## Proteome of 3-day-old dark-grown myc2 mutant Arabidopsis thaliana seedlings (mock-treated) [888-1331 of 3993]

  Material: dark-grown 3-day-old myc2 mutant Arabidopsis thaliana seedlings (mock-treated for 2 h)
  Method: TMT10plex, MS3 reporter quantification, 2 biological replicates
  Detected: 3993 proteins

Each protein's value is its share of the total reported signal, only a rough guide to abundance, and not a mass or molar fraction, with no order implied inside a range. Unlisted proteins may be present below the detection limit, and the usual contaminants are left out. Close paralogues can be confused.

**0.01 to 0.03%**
AAO2 (Indole-3-acetaldehyde oxidase); ABCD1 (ABC transporter D family member 1); ACR11 (ACT domain-containing protein ACR11); ACS (Acetyl-coenzyme A synthetase, chloroplastic/glyoxysomal); ADNT1 (Mitochondrial adenine nucleotide transporter ADNT1); ADT2 (Arogenate dehydratase/prephenate dehydratase 2, chloroplastic); AER (NADPH-dependent oxidoreductase 2-alkenal reductase); AGD6 (Probable ADP-ribosylation factor GTPase-activating protein AGD6); AHASS2 (Acetolactate synthase small subunit 2, chloroplastic); AKR2A (Ankyrin repeat domain-containing protein 2A); AKR4C8 (Aldo-keto reductase family 4 member C8); ALDH12A1 (Delta-1-pyrroline-5-carboxylate dehydrogenase 12A1, mitochondrial); ALDH2C4 (Aldehyde dehydrogenase family 2 member C4).
ALDH3F1 (Aldehyde dehydrogenase family 3 member F1); ALDH5F1 (Succinate-semialdehyde dehydrogenase, mitochondrial); ALY1 (THO complex subunit 4A); ALY2 (THO complex subunit 4B); AMC4 (Metacaspase-4); ANN4 (Annexin D4); AP1M2 (AP-1 complex subunit mu-2); AP4M (AP-4 complex subunit mu); APA2 (Aspartic proteinase A2); APP1 (Aminopeptidase P1); APS2 (ATP sulfurylase 2); ARA1 (L-arabinokinase); ARP4 (Actin-related protein 4).
ASP5 (Aspartate aminotransferase, chloroplastic); AT1G03220.1 (Eukaryotic aspartyl protease family protein); AT1G03230.1 (Eukaryotic aspartyl protease family protein); At1g04170 (eukaryotic translation initiation factor 2 gamma subunit); At1g06900 (Nardilysin-like); At1g07750 (RmlC-like cupins superfamily protein); At1g09870 (histidine acid phosphatase family protein); AT1G10590 (Nucleic acid-binding, OB-fold-like protein); AT1G12230 (Aldolase superfamily protein); At1g13690 ((thale cress) hypothetical protein); AT1G14940 (Polyketide cyclase/dehydrase and lipid transport superfamily protein); AT1G16850.1 (unknown protein); At1g29090 (Cysteine proteinases superfamily protein).
At1g31850 (Probable methyltransferase PMT20); At1g32060 (Phosphoribulokinase, chloroplastic); At1g36730 (Probable eukaryotic translation initiation factor 5-1); AT1G49670.1 (ARP protein (REF)); At1g54860 (Glycoprotein membrane precursor GPI-anchored); At1g55890 (Small ribosomal subunit protein mS78 (rPPR3a)); At1g60070 (AP-1 complex subunit gamma-2); At1g62020 (Coatomer subunit alpha-1); AT1G63660 (GMP synthase (glutamine-hydrolyzing), putative / glutamine amidotransferase, putative); AT1G64650 (Major facilitator superfamily protein); AT1G65270 (unknown protein); AT1G66070 (Translation initiation factor eIF3 subunit); At1g66430 (Probable fructokinase-6, chloroplastic).
At1g69030 (BSD domain-containing protein); AT1G69250 (Nuclear transport factor 2 (NTF2) family protein with RNA binding (RRM-RBD-RNP motifs) domain); AT1G70570 (anthranilate phosphoribosyltransferase, putative); At1g72550 (Phenylalanine--tRNA ligase beta subunit, cytoplasmic); At1g79990 (Coatomer subunit beta'-1); AT2G10940 (Bifunctional inhibitor/lipid-transfer protein/seed storage 2S albumin superfamily protein); AT2G15860 (unknown protein); At2g19940 (Probable N-acetyl-gamma-glutamyl-phosphate reductase, chloroplastic); At2g20280 (Zinc finger CCCH domain-containing protein 21); At2g20760 (Clathrin light chain 1); AT2G21620 (Adenine nucleotide alpha hydrolases-like superfamily protein); At2g22795 (unknown protein); AT2G23820 (Metal-dependent phosphohydrolase).
AT2G25670 (BEST Arabidopsis thaliana protein match is: copper ion binding (TAIR:AT4G32610.1)); At2g33410 (RNA-binding (RRM/RBD/RNP motifs) family protein); At2g33840 (Tyrosine--tRNA ligase 1, cytoplasmic); At2g35010 (Thioredoxin O1, mitochondrial); At2g35605 (SWIB/MDM2 domain superfamily protein); At2g37500 (Arginine biosynthesis bifunctional protein ArgJ, chloroplastic); At2g39080 (NAD(P)-binding Rossmann-fold superfamily protein); At2g39960 (Signal peptidase complex subunit 2); At2g40660 (Nucleic acid-binding, OB-fold-like protein); At2g47380 (Probable cytochrome c oxidase subunit 5C-1); At3g01800 (Ribosome recycling factor); At3g02760 (Histidine--tRNA ligase, cytoplasmic); At3g02880 (Probable inactive receptor kinase At3g02880).
At3g05500 (REF/SRPP-like protein At3g05500); AT3G08943 (ARM repeat superfamily protein); At3g12800 (Peroxisomal 2,4-dienoyl-CoA reductase [(3E)-enoyl-CoA-producing]); AT3G12915.1 (Ribosomal protein S5/Elongation factor G/III/V family protein); At3g15290 (3-hydroxyacyl-CoA dehydrogenase family protein); At3g15980 (Coatomer subunit beta'-3); At3g17770 (Dihydroxyacetone kinase); At3g17940 (Galactose mutarotase-like superfamily protein); At3g20670 (Probable histone H2A.2); At3g20820 (Leucine-rich repeat (LRR) family protein); At3g23450 (unknown protein); AT3G23600 (alpha/beta-Hydrolases superfamily protein); AT3G24100.1 (Uncharacterised protein family SERF).
At3g26380 (Melibiase family protein); At3g26450 (Polyketide cyclase/dehydrase and lipid transport superfamily protein); At3g26720 (Alpha-mannosidase At3g26720); AT3G27160.1 (Ribosomal protein S21 family protein); At3g27570 (Sucrase/ferredoxin-like family protein); At3g48140 (B12D protein); At3g54400 (Eukaryotic aspartyl protease family protein); AT3G54760 (dentin sialophosphoprotein-related); AT3G57890 (Tubulin binding cofactor C domain-containing protein); AT3G58450 (Adenine nucleotide alpha hydrolases-like superfamily protein); At3g60450 (Phosphoglycerate mutase family protein); At4g01400 (Pentatricopeptide repeat-containing protein At4g01400, mitochondrial); At4g02340 (alpha/beta-Hydrolases superfamily protein).
At4g02580 (NADH dehydrogenase [ubiquinone] flavoprotein 2, mitochondrial); AT4G03200 (catalytics); At4g09670 (Uncharacterized oxidoreductase At4g09670); At4g12130 (Putative transferase At4g12130, mitochondrial); AT4G12600 (Ribosomal protein L7Ae/L30e/S12e/Gadd45 family protein); At4g13180 (NAD(P)-binding Rossmann-fold superfamily protein); At4g13360 (3-hydroxyisobutyryl-CoA hydrolase-like protein 3, mitochondrial); At4g14360 (Probable methyltransferase PMT3); At4g15390 (HXXXD-type acyl-transferase family protein); AT4G17100.1; At4g18440 (L-Aspartase-like family protein); At4g18970 (GDSL esterase/lipase At4g18970); AT4G19880 (Glutathione S-transferase family protein).
AT4G21580 (oxidoreductase, zinc-binding dehydrogenase family protein); At4g27450 (Aluminium induced protein with YGL and LRDR motifs); At4g29480 (Mitochondrial ATP synthase subunit G protein); At4g32285 (Probable clathrin assembly protein At4g32285); At4g33640 (Costars family protein At4g33640); AT4G38220 (Peptidase M20/M25/M40 family protein); AT5G03660 (Family of unknown function (DUF662)); AT5G05480.1 (Peptide-N4-(N-acetyl-beta-glucosaminyl)asparagine amidase A protein); At5g07030 (Eukaryotic aspartyl protease family protein); At5g07340 (Calnexin homolog 2); AT5G08450.3 (FUNCTIONS IN: molecular_function unknown); At5g10920 (Argininosuccinate lyase, chloroplastic); AT5G13360 (Auxin-responsive GH3 family protein).
At5g13560 (unknown protein); At5g14590 (Isocitrate dehydrogenase [NADP], chloroplastic/mitochondrial); At5g16930 (AAA-type ATPase family protein); AT5G18230 (transcription regulator NOT2/NOT3/NOT5 family protein); At5g19440 (NAD(P)-binding Rossmann-fold superfamily protein); AT5G19780.1 (tubulin alpha-5); At5g22880 (Histone H2B.10); AT5G23830 (MD-2-related lipid recognition domain-containing protein); AT5G25754 (RNA polymerase I-associated factor PAF67); AT5G26260.1 (TRAF-like family protein); At5g27410 (Branched-chain-amino-acid aminotransferase-like protein 2); AT5G36210.1 (alpha/beta-Hydrolases superfamily protein); At5g39080 (HXXXD-type acyl-transferase family protein).
AT5G41970.1 (Metal-dependent protein hydrolase); At5g43830 (Aluminium induced protein with YGL and LRDR motifs); AT5G43960.2 (Nuclear transport factor 2 (NTF2) family protein with RNA binding (RRM-RBD-RNP motifs) domain); At5g45510 (Probable disease resistance protein At5g45510); AT5G46020.1; At5g52840 (Probable NADH dehydrogenase [ubiquinone] 1 alpha subcomplex subunit 5, mitochondrial); AT5G54750 (Transport protein particle (TRAPP) component); AT5G56350.1 (Pyruvate kinase family protein); AT5G60160.1 (Zn-dependent exopeptidases superfamily protein); At5g61970 (signal recognition particle-related / SRP-related); AT5G63620.2 (GroES-like zinc-binding alcohol dehydrogenase family protein); AT5G64250 (Aldolase-type TIM barrel family protein); At5g65750 (2-oxoglutarate dehydrogenase, E1 component).
AT5G66420 (LOCATED IN: cellular_component unknown); At5g66590 (CAP (Cysteine-rich secretory proteins, Antigen 5, and Pathogenesis-related 1 protein) superfamily protein); ATJ15 (Chaperone protein dnaJ 15); ATR1 (NADPH--cytochrome P450 reductase 1); ATS3A (Embryo-specific protein ATS3A); BCAT3 (Branched-chain-amino-acid aminotransferase 3, chloroplastic); BCHC2 (BEACH domain-containing protein C2); BDX (Protein BIIDXI); BGLU25 (Probable inactive beta-glucosidase 25); BIG (Auxin transport protein BIG); BIG3 (Brefeldin A-inhibited guanine nucleotide-exchange protein 3); BOB1 (Protein BOBBER 1); BSL2 (Serine/threonine-protein phosphatase BSL2).
BXL6 (Probable beta-D-xylosidase 6); CAD5 (Cinnamyl alcohol dehydrogenase 5); CARA (Carbamoyl phosphate synthase small chain, chloroplastic); CAS (Exportin-2); CAS1 (Cycloartenol synthase); CASP (Protein CASP); CBSX1 (CBS domain-containing protein CBSX1, chloroplastic); CDI (Protein CDI); CDKA-1 (Cyclin-dependent kinase A-1); CESA1 (Cellulose synthase A catalytic subunit 1 [UDP-forming]); CESA3 (Cellulose synthase A catalytic subunit 3 [UDP-forming]); CESA6 (Cellulose synthase A catalytic subunit 6 [UDP-forming]); CGR2 (Probable pectin methylesterase CGR2).
CHC2 (Clathrin heavy chain 2); CID4 (Polyadenylate-binding protein-interacting protein 4); CLMP1 (Protein CLMP1); CLO/GFL (110 kDa U5 small nuclear ribonucleoprotein component CLO); CLPB1 (Chaperone protein ClpB1); CLPR2 (ATP-dependent Clp protease proteolytic subunit-related protein 2, chloroplastic); CLPR3 (ATP-dependent Clp protease proteolytic subunit-related protein 3, chloroplastic); COG1 (Conserved oligomeric Golgi complex subunit 1); COR47 (Dehydrin COR47); CP33 (RNA-binding protein CP33, chloroplastic); CPN10 (10 kDa chaperonin, mitochondrial); CPN60B3 (Chaperonin 60 subunit beta 3, chloroplastic); CPX1 (Coproporphyrinogen-III oxidase 1, chloroplastic).
CSP2 (Cold shock protein 2); CXE12 (Probable carboxylesterase 12); CYP20-1 (Peptidyl-prolyl cis-trans isomerase CYP20-1); CYP98A3 (Cytochrome P450 98A3); CYTB5-D (Cytochrome B5 isoform D); CYTB5-E (Cytochrome b5 isoform E); CYTC-2 (Cytochrome c-2); DDI1 (Protein DNA-DAMAGE INDUCIBLE 1); DEGP7 (Protease Do-like 7); DHAR3 (Glutathione S-transferase DHAR3, chloroplastic); DHS1 (Phospho-2-dehydro-3-deoxyheptonate aldolase 1, chloroplastic); DPE2 (4-alpha-glucanotransferase DPE2); DRP3B (Dynamin-related protein 3B).
DRT100 (DNA damage-repair/toleration protein DRT100); DRT102 (DNA damage-repair/toleration protein DRT102); EFTS (Elongation factor Ts, mitochondrial); EIF2A (Eukaryotic translation initiation factor 2 subunit alpha); EMB1144 (Chorismate synthase, chloroplastic); EMB2360 (Glutathione reductase, chloroplastic); EMB2731 (ER membrane protein complex subunit 8/9 homolog); EMB3004 (Bifunctional 3-dehydroquinate dehydratase/shikimate dehydrogenase, chloroplastic); ERDJ2A (DnaJ protein ERDJ2A); EXA1 (Protein ESSENTIAL FOR POTEXVIRUS ACCUMULATION 1); FAB2 (Stearoyl-[acyl-carrier-protein] 9-desaturase 7, chloroplastic); FAD2 (Delta(12)-fatty-acid desaturase); FDH (3-ketoacyl-CoA synthase 10).
FIP1 (GEM-like protein 1); FOLD4 (Bifunctional protein FolD 4, chloroplastic); FPS1 (Farnesyl pyrophosphate synthase 1, mitochondrial); FQR1 (NAD(P)H dehydrogenase (quinone) FQR1); FREE1 (Protein FREE1); FRO1 (NADH dehydrogenase [ubiquinone] iron-sulfur protein 4, mitochondrial); FSD1 (Superoxide dismutase [Fe] 1, chloroplastic); FTSH2 (ATP-dependent zinc metalloprotease FTSH 2, chloroplastic); FTSH4 (ATP-dependent zinc metalloprotease FTSH 4, mitochondrial); FUC95A (Alpha-L-fucosidase 2); GAL1 (Galactokinase); GAMMACA2 (Gamma carbonic anhydrase 2, mitochondrial); GAMMACAL2 (Gamma carbonic anhydrase-like 2, mitochondrial).
GAPA2 (Glyceraldehyde-3-phosphate dehydrogenase GAPA2, chloroplastic); GAUT1 (Polygalacturonate 4-alpha-galacturonosyltransferase); GAUT8 (Galacturonosyltransferase 8); GC6 (Golgin candidate 6); GDPDL3 (Glycerophosphodiester phosphodiesterase GDPDL3); GEBPL (GLABROUS1 enhancer-binding protein-like); GEM (GLABRA2 expression modulator); GGAT2 (Glutamate--glyoxylate aminotransferase 2); GLDH (L-galactono-1,4-lactone dehydrogenase, mitochondrial); GLN2 (Glutamine synthetase, chloroplastic/mitochondrial); GLYR1 (Glyoxylate/succinic semialdehyde reductase 1); GRH1 (GRR1-like protein 1); GRIP (Protein GRIP).
GRP3S (Glycine-rich protein 3 short isoform); GRXC1 (Glutaredoxin-C1); GRXC4 (Glutaredoxin-C4); GSA1 (Glutamate-1-semialdehyde 2,1-aminomutase 1, chloroplastic); GSDA (Guanosine deaminase); GSTF6 (Glutathione S-transferase F6); GWD1 (Alpha-glucan water dikinase 1, chloroplastic); HACL (2-hydroxyacyl-CoA lyase); HIR3 (Hypersensitive-induced response protein 3); HIT4 (Protein HEAT INTOLERANT 4); HMGB4 (High mobility group B protein 4); HOP1 (Hsp70-Hsp90 organizing protein 1); HOZ (Non-canonical heme oxygenase HOZ, chloroplastic).
HPR2 (Glyoxylate/hydroxypyruvate reductase A HPR2); HSP17.7 (17.7 kDa class II heat shock protein); HSP70-17 (Heat shock 70 kDa protein 17); HSP70-7 (Heat shock 70 kDa protein 7, chloroplastic); IBR3 (Probable acyl-CoA dehydrogenase IBR3); IDH5 (Isocitrate dehydrogenase [NAD] catalytic subunit 5, mitochondrial); IQD29 (Protein IQ-DOMAIN 29); IQD32 (Protein IQ-DOMAIN 32); ISPG (4-hydroxy-3-methylbut-2-en-1-yl diphosphate synthase (ferredoxin), chloroplastic); JAL33 (Jacalin-related lectin 33); JAL4 (Jacalin-related lectin 4); KCR1 (Very-long-chain 3-oxoacyl-CoA reductase 1); LACS1 (Long chain acyl-CoA synthetase 1).
LACS7 (Long chain acyl-CoA synthetase 7, peroxisomal); LEA46 (Late embryogenesis abundant protein 46); LIL3.1 (Light-harvesting complex-like protein 3 isotype 1, chloroplastic); LKHA4 (Leucine aminopeptidase); LTA3 (Dihydrolipoyllysine-residue acetyltransferase component 1 of pyruvate dehydrogenase complex, mitochondrial); MAP2B (Methionine aminopeptidase 2B); MAP65-1 (65-kDa microtubule-associated protein 1); MBD10 (Methyl-CpG-binding domain-containing protein 10); MDAR3 (Monodehydroascorbate reductase 3); MDH2 (Malate dehydrogenase 2, cytoplasmic); MMT1 (Methionine S-methyltransferase); MOB1A/MOB1B (MOB kinase activator-like 1A); MRSA2 (Peptide methionine sulfoxide reductase A2).
MSR4 (Peptide methionine sulfoxide reductase A4, chloroplastic); NAD-ME1 (NAD-dependent malic enzyme 1, mitochondrial); NAD9 (NADH dehydrogenase [ubiquinone] iron-sulfur protein 3); NAP1;3 (Nucleosome assembly protein 1;3); NCA1 (Protein NCA1); NCL (Sodium/calcium exchanger NCL); NDB2 (External alternative NAD(P)H-ubiquinone oxidoreductase B2, mitochondrial); NFD5 (Small ribosomal subunit protein mS77 (rPPR2)); NMT1 (Phosphoethanolamine N-methyltransferase 1); NRPB2 (DNA-directed RNA polymerase II subunit 2); NSP4 (Thiohydroximate-O-sulfate sulfur/sulfate-lyase (nitrile-forming) NSP4); NUP155 (Nuclear pore complex protein NUP155); NUP50A (Nuclear pore complex protein NUP50A).
OASC (Cysteine synthase, mitochondrial); OEP24B (Outer envelope pore protein 24B, chloroplastic); ORP3C (Oxysterol-binding protein-related protein 3C); OST1A (Dolichyl-diphosphooligosaccharide--protein glycosyltransferase subunit 1A); OTU5 (OVARIAN TUMOR DOMAIN-containing deubiquitinating enzyme 5); P4H2 (Prolyl 4-hydroxylase 2); P58IPK (DnaJ protein P58IPK homolog); PAP3 (Probable plastid-lipid-associated protein 3, chloroplastic); PATROL1 (Protein unc-13 homolog); PBP2 (PYK10-binding protein 2); PCNA (Proliferating cellular nuclear antigen 1); PDIL1-6 (Protein disulfide isomerase-like 1-6); PEX14 (Peroxisomal membrane protein PEX14).
PFD6 (Prefoldin subunit 6); PFK2 (ATP-dependent 6-phosphofructokinase 2); PGL3 (6-phosphogluconolactonase 3, chloroplastic); PHB2 (Prohibitin-2, mitochondrial); PHOS34 (Universal stress protein PHOS34); PHT1-2/PHT1-1 (Probable inorganic phosphate transporter 1-2); PIP2-1 (Aquaporin PIP2-1); PIP2-2 (Aquaporin PIP2-2); PIRL9 (Plant intracellular Ras-group-related LRR protein 9); PKP1 (Plastidial pyruvate kinase 1, chloroplastic); PLDDELTA (Phospholipase D delta); PMEI7 (Pectinesterase inhibitor 7); PMM (Phosphomannomutase).
PNM1 (Small ribosomal subunit protein mL104 (rPPR9)); PNP1 (Polyribonucleotide nucleotidyltransferase 1, chloroplastic); POP2 (Gamma-aminobutyrate transaminase POP2, mitochondrial); PP2A4/PP2A3 (Serine/threonine-protein phosphatase PP2A-4 catalytic subunit); PP2AB2 (Serine/threonine protein phosphatase 2A 55 kDa regulatory subunit B beta isoform); PPA6 (Soluble inorganic pyrophosphatase 6, chloroplastic); PRF1 (Profilin-1); PROC1 (Pyrroline-5-carboxylate reductase); PRP39-1 (Pre-mRNA-processing factor 39-1); PRP8A/PRP8B (Pre-mRNA-processing-splicing factor 8A); PSBQ1 (Oxygen-evolving enhancer protein 3-1, chloroplastic); PXG2 (Peroxygenase 2); PYL2 (Abscisic acid receptor PYL2).
QS (Quinolinate synthase, chloroplastic); RABA1E (Ras-related protein RABA1e); RABC1 (Ras-related protein RABC1); RABD1 (Ras-related protein RABD1); RABE1A (Ras-related protein RABE1a); RABG3F (Ras-related protein RABG3f); RABH1B (Ras-related protein RABH1b); RAD23A (Probable ubiquitin receptor RAD23a); RBCS-1A (Ribulose bisphosphate carboxylase small subunit 1A, chloroplastic); RBG2 (Glycine-rich RNA-binding protein 2, mitochondrial); RBP45A (Polyadenylate-binding protein RBP45A); RBP45B (Polyadenylate-binding protein RBP45B); RBP45C (Polyadenylate-binding protein RBP45C).
RBSK (Ribokinase); RCA (Ribulose bisphosphate carboxylase/oxygenase activase, chloroplastic); RFNR2 (Ferredoxin--NADP reductase, root isozyme 2, chloroplastic); RH11 (DEAD-box ATP-dependent RNA helicase 11); RIBA1 (Bifunctional riboflavin biosynthesis protein RIBA 1, chloroplastic); RNJ (Ribonuclease J); RPL10 (Large ribosomal subunit protein uL10c); RPL10AB (Large ribosomal subunit protein uL1y); RPL11 (Large ribosomal subunit protein uL11c); RPL12A (Large ribosomal subunit protein uL11z); rpl2-A (Large ribosomal subunit protein uL2cz/uL2cy); RPL22C (Large ribosomal subunit protein eL22y); RPL32B (Large ribosomal subunit protein eL32y).
RPL34B (Large ribosomal subunit protein eL34y); RPL3A (Large ribosomal subunit protein uL3c); RPL4D (Large ribosomal subunit protein uL4y); RPL6A (Large ribosomal subunit protein eL6z); RPL7D (Large ribosomal subunit protein uL30w); RPL8C (Large ribosomal subunit protein uL2x); RPN12A (26S proteasome non-ATPase regulatory subunit 8 homolog A); RPP2A (Large ribosomal subunit protein P2z); RPS1 (Small ribosomal subunit protein bS1c); RPS10B (Small ribosomal subunit protein eS10y); RPS16-1 (Small ribosomal subunit protein bS16cy); RPS17 (Small ribosomal subunit protein uS17c); RPS24A (Small ribosomal subunit protein eS24z).
RPS26B (Small ribosomal subunit protein eS26z); RPS28A (Small ribosomal subunit protein eS28z/eS28y); RPS29A (Small ribosomal subunit protein uS14z/uS14y/uS14x); RPS2B/RPS2A/RPS2D (Small ribosomal subunit protein uS5y/uS5u/uS5v); rps3 (Small ribosomal subunit protein uS3c); RPS30A (Small ribosomal subunit protein eS30z/eS30y/eS30x); RPS3B (Small ribosomal subunit protein uS3y); RRF (Ribosome-recycling factor, chloroplastic); RSZ22A (Serine/arginine-rich splicing factor RSZ22A); RZ1A (Glycine-rich RNA-binding protein RZ1A); SAC7 (Phosphoinositide phosphatase SAC7); SBT1.8 (Subtilisin-like protease SBT1.8); SBTI1.1 (Subtilisin-like protease SBT1.1).
SCAMP4 (Secretory carrier-associated membrane protein 4); SCL30 (Serine/arginine-rich SC35-like splicing factor SCL30); SCPL20 (Serine carboxypeptidase-like 20); SCPL26 (Serine carboxypeptidase-like 26); SCPL35 (Serine carboxypeptidase-like 35); SCPL49 (Serine carboxypeptidase-like 49); SDH5 (Succinate dehydrogenase subunit 5, mitochondrial); SDR4 (Short-chain dehydrogenase reductase 4); SDRA (Short-chain dehydrogenase/reductase SDRA); SEC13A (Protein transport protein SEC13 homolog A); SEC5A (Exocyst complex component SEC5A); SH3P2 (SH3 domain-containing protein 2); SPDSYN1 (Spermidine synthase 1).
SPP (Stromal processing peptidase, chloroplastic); SPP2 (Probable sucrose-phosphatase 2); SPT16 (FACT complex subunit SPT16); SR45 (Serine/arginine-rich splicing factor SR45); SRP-54C/SRP-54A/SRP-54B (Signal recognition particle subunit SRP54 3); SRP9 (Signal recognition particle 9 kDa protein); SSL9 (Protein STRICTOSIDINE SYNTHASE-LIKE 9); SSRP1 (FACT complex subunit SSRP1); SSU1 (3-isopropylmalate dehydratase small subunit 1); STA1 (Protein STABILIZED1); STR1 (Thiosulfate/3-mercaptopyruvate sulfurtransferase 1, mitochondrial); SUS3 (Sucrose synthase 3); SYP71 (Syntaxin-71).
TAF15B (Transcription initiation factor TFIID subunit 15b); TGG1 (Myrosinase 1); TIF3E1 (Eukaryotic translation initiation factor 3 subunit E); TIF3H1 (Eukaryotic translation initiation factor 3 subunit H); TIM21 (Probable mitochondrial import inner membrane translocase subunit TIM21); TOM20-2 (Mitochondrial import receptor subunit TOM20-2); TOM9-2 (Mitochondrial import receptor subunit TOM9-2); TPR1 (Topless-related protein 1); TRN1 (Transportin-1); TRS130 (Trafficking protein particle complex II-specific subunit 130 homolog); UAH (Ureidoglycolate hydrolase); UBA2 (Ubiquitin-activating enzyme E1 2); UBC35 (Ubiquitin-conjugating enzyme E2 35).
UCH3 (Ubiquitin carboxyl-terminal hydrolase 3); UEV1D (Ubiquitin-conjugating enzyme E2 variant 1D); UGD4 (UDP-glucose 6-dehydrogenase 4); UGT74B1 (UDP-glycosyltransferase 74B1); USP (UDP-sugar pyrophosphorylase); VHA-B2 (V-type proton ATPase subunit B2); VPS54 (Vacuolar protein sorting-associated protein 54, chloroplastic); VSR1 (Vacuolar-sorting receptor 1); VTI12 (Vesicle transport v-SNARE 12); WIN1 (Acetylornithine aminotransferase, chloroplastic/mitochondrial); WIN2/At5g24940 (Probable protein phosphatase 2C 59); WLIM1 (LIM domain-containing protein WLIM1); WLIM2B (LIM domain-containing protein WLIM2b).
XI-K (Myosin-17); YMF19 (ATP synthase protein YMF19).